catC – Muconolactone Delta-isomerase, Pseudomonas aeruginosa

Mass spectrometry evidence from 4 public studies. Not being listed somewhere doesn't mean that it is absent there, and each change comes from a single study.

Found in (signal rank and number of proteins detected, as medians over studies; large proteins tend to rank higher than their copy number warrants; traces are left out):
- pellicle biofilm  #490 of 1800 (1 study)
- cultured cells  #2700 of 4100 (1 study)

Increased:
- 10 µM D3 vs DMSO [Pseudomonas aeruginosa PAO1 cells]: 3.2-fold (n=4)

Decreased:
- nutrient-replete growth vs 48 h nitrogen starvation [Pseudomonas aeruginosa UCBPP-PA14 cells in MOPS minimal medium]: 19-fold (n=4)